Protein composition of crude venom from the red spitting cobra (Naja pallida)

Venom was collected from red spitting cobras that originated in Tanzania and were held at a breeding facility. The whole crude venom was trypsin-digested and analysed by LC-MS/MS. Peptides were matched against a database of snake proteins, so many identifications carry the names of homologous toxins from other cobras or snakes. The venom was profiled alongside tests of its antifungal effects on Candida species.

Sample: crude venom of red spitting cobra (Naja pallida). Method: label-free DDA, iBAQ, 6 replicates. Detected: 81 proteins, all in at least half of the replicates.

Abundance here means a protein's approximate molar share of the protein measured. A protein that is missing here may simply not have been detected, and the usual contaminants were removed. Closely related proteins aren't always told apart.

Cytotoxin 1 (P01468) from Naja pallida: 680000 ppm; Cytotoxin 5 (P25517) from Naja pallida: 62000 ppm; Basic phospholipase A2 CM-III (P00604) from Naja pallida: 31000 ppm; Weak toxin S4C11 (P01400) from Naja pallida: 29000 ppm; Cysteine-rich venom protein natrin-1 (Q7T1K6) from Naja pallida: 26000 ppm; Short neurotoxin 1 (P01431) from Naja pallida: 22000 ppm; Short neurotoxin 1 (P01426) from Naja pallida: 21000 ppm; Venom nerve growth factor (P01140) from Naja pallida: 20000 ppm; Basic phospholipase A2 CM-II (P00603) from Naja pallida: 18000 ppm; L-amino-acid oxidase (A8QL58) from Naja pallida: 14000 ppm; Snake venom 5'-nucleotidase (A0A2I4HXH5) from Naja pallida: 12000 ppm; Glutathione peroxidase (Gpx3) from Ophiophagus hannah: 9200 ppm; Venom phosphodiesterase (A0A2D0TC04) from Naja pallida: 7200 ppm; Snake venom metalloproteinase-disintegrin-like mocarhagin (Q10749) from Naja pallida: 4800 ppm; Thaicobrin (P82885) from Naja pallida: 3300 ppm; Cobra venom factor (Q91132) from Naja pallida: 3100 ppm; Zinc metalloproteinase-disintegrin-like cobrin (Q9PVK7) from Naja pallida: 2500 ppm; Phospholipase B-like (A0A098LWY9) from Pantherophis guttatus: 2200 ppm; Ecto-5-nucleotidase 1c (U3FYP9) from Micrurus fulvius: 1900 ppm; Cytotoxin 4 (P01452) from Naja pallida: 1900 ppm; Ig-like domain-containing protein (A0A2D4HRA0) from Micrurus lemniscatus: 1900 ppm; Endonuclease domain-containing 1 protein (ENDOD1) from Ophiophagus hannah: 1700 ppm; Amine oxidase (A0A194ASA8) from Micrurus tener: 1700 ppm; Snake venom 5-nucleotidase (A0A0B8RXZ9) from Philothamnus irregularis: 1700 ppm; Zinc metalloproteinase-disintegrin-like atrase-A (D5LMJ3) from Naja pallida: 1600 ppm; Naniproin (P0DSN1) from Naja pallida: 1000 ppm; Amine oxidase (R4FID0) from Denisonia devisi: 950 ppm; Ubiquitin C (A0A0F7Z3D0) from Crotalus adamanteus: 840 ppm.
Ophiophagus venom factor (I2C090) from Ophiophagus hannah: 700 ppm; Metalloproteinase type III 2 (A0A194AS47) from Micrurus tener: 650 ppm; Phospholipase-B 81 (F8J2D3) from Drysdalia coronoides: 540 ppm; L-amino-acid oxidase (A8QL51) from Bungarus multicinctus: 460 ppm; Cytotoxin 8 (P86540) from Naja pallida: 390 ppm; Peptidase M12B domain-containing protein (A0A2D4H733) from Micrurus lemniscatus: 350 ppm; Pro-cathepsin H (CTSH) from Ophiophagus hannah: 300 ppm; PDGF_2 domain-containing protein (VEGFC) from Ophiophagus hannah: 230 ppm; Phospholipase B-like (A0A182C6E9) from Phalotris mertensi: 210 ppm; A.superbus venom factor 1 (Q0ZZJ6) from Austrelaps superbus: 200 ppm; Zinc metalloproteinase-disintegrin-like atrase-B (D6PXE8) from Naja pallida: 190 ppm; Mesencephalic astrocyte-derived neurotrophic factor-like protein (MANF) from Ophiophagus hannah: 190 ppm; Anaphylatoxin-like domain-containing protein (L345_09162) from Ophiophagus hannah: 190 ppm; Aminopeptidase (U3FZS8) from Micrurus fulvius: 190 ppm; Ig-like domain-containing protein (L345_15915) from Ophiophagus hannah: 180 ppm; Extracellular matrix protein 1 (Ecm1) from Ophiophagus hannah: 180 ppm, detected in 5 of 6; Ig-like domain-containing protein (A0A2D4LE37) from Micrurus spixii: 160 ppm; Cobra serum albumin (Q91134) from Naja pallida: 150 ppm; Metalloproteinase 38 (A0A346CM39) from Ahaetulla prasina: 140 ppm; Phospholipase A2 inhibitor 31 kDa subunit (Q7LZI1) from Naja pallida: 120 ppm, detected in 5 of 6; Ribonuclease T2 (RNASET2) from Ophiophagus hannah: 110 ppm; Proactivator polypeptide-like (V8NH29) from Ophiophagus hannah: 98 ppm; Cathepsin B-like protein (U3FD65) from Micrurus fulvius: 84 ppm; Ig-like domain-containing protein (L345_13940) from Ophiophagus hannah: 81 ppm, detected in 5 of 6; Multiple inositol polyphosphate phosphatase 1 (V8NCS7) from Ophiophagus hannah: 79 ppm; Ezrin-like protein (A0A098LYQ7) from Hypsiglena sp. JMG-2014: 72 ppm; Snake venom serine protease BmSP (A8QL57) from Naja pallida: 59 ppm, detected in 5 of 6; Endoplasmic reticulum resident protein 44 (Erp44) from Ophiophagus hannah: 57 ppm.
Aminopeptidase (ERAP1) from Ophiophagus hannah: 53 ppm; Hyaluronidase (HYAL4) from Ophiophagus hannah: 51 ppm; Uncharacterized protein (SDCBP) from Ophiophagus hannah: 50 ppm, detected in 5 of 6; Ig-like domain-containing protein (A0A2D4PXU3) from Micrurus surinamensis: 48 ppm, detected in 5 of 6; Complement C3 (C3) from Naja pallida: 42 ppm; Transferrin-like domain-containing protein (A0A2H6N0F2) from Micrurus carvalhoi: 36 ppm, detected in 5 of 6; Neprilysin (MME) from Ophiophagus hannah: 34 ppm; Sulfhydryl oxidase (QSOX1) from Ophiophagus hannah: 32 ppm; Uncharacterized protein (L345_12681) from Ophiophagus hannah: 30 ppm, detected in 5 of 6; Sulfatase domain-containing protein (V8NVA8) from Ophiophagus hannah: 28 ppm; Dipeptidylpeptidase 4 (DPP4) from Ophiophagus hannah: 24 ppm; Hemorrhagic metalloproteinase-disintegrin-like kaouthiagin (P82942) from Naja pallida: 20 ppm; Plasminogen activator (PLAT) from Ophiophagus hannah: 18 ppm, detected in 5 of 6; Toll interacting protein (V8NJ04) from Ophiophagus hannah: 13 ppm; Glia-derived nexin-like protein (T1DM74) from Crotalus horridus: 12 ppm, detected in 4 of 6; Peptidyl-glycine alpha-amidating monooxygenase (V8PCI9) from Ophiophagus hannah: 11 ppm; Prostasin (Prss8) from Ophiophagus hannah: 11 ppm, detected in 3 of 6; Glyco_18 domain-containing protein (A0A2D4MC13) from Micrurus spixii: 9.6 ppm, detected in 4 of 6; Actin, cytoplasmic 1 (ACTG1) from Ophiophagus hannah: 8.4 ppm, detected in 3 of 6; N-acetylglucosamine-6-sulfatase (GNS) from Ophiophagus hannah: 7 ppm, detected in 3 of 6; Neprilysin (A0A0B8RU83) from Philothamnus irregularis: 5.4 ppm, detected in 5 of 6; 78 kDa glucose-regulated protein (V8NEC1) from Ophiophagus hannah: 4.7 ppm, detected in 3 of 6; Programmed cell death 6-interacting protein isoform 2 (V8NEA9) from Ophiophagus hannah: 3.1 ppm, detected in 4 of 6; Uncharacterized protein (MUC5B) from Ophiophagus hannah: 2.6 ppm, detected in 5 of 6; Beta-galactosidase (GLB1) from Ophiophagus hannah: 2.3 ppm, detected in 3 of 6.

Cytotoxin 1, a three-finger toxin that disrupts cell membranes, accounts for by far the largest share of the venom. Other three-finger toxins (cytotoxin 5, weak toxin S4C11, short neurotoxins) follow, with basic phospholipase A2, a cysteine-rich secretory protein, nerve growth factor and L-amino-acid oxidase at similar levels. Cobra venom factor, a complement-activating protein, and several metalloproteinases are also detected; their names reflect database homologs rather than proteins confirmed in this species. Values are each protein's share of the summed iBAQ signal, not absolute amounts.